Plasma metabolites in female rats 5 hours after 10 Gy whole-thorax X-irradiation versus unirradiated controls

Female rats were anesthetized with chloral hydrate and given a single 10 Gy X-ray dose to the whole thorax, targeting the lungs. Controls received the same anesthesia without irradiation. Plasma was taken about 5 hours afterwards and analysed by reversed-phase LC-MS in positive ion mode, which captures lipids, amino acids and acylcarnitines.

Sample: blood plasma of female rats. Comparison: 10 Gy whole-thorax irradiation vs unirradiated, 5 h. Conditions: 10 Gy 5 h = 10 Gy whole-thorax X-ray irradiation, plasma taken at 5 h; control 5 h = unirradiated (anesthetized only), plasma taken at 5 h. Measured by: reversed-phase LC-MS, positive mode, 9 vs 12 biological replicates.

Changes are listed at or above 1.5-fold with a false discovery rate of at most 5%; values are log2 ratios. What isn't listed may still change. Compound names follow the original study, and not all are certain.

Of 111 compounds tested, 1 was higher and none lower in “10 Gy 5 h” than in “control 5 h”.

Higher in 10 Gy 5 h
Molecule	Log2 ratio	Consistent replicates
Cytosine	+0.7	9/9

Cytosine, a pyrimidine nucleobase, stands out as higher after irradiation, which may fit with radiation damage to nucleic acids in exposed tissue. Because only the chest was irradiated, changes in circulating metabolites at this early time may reflect release from, or signalling by, the exposed organs.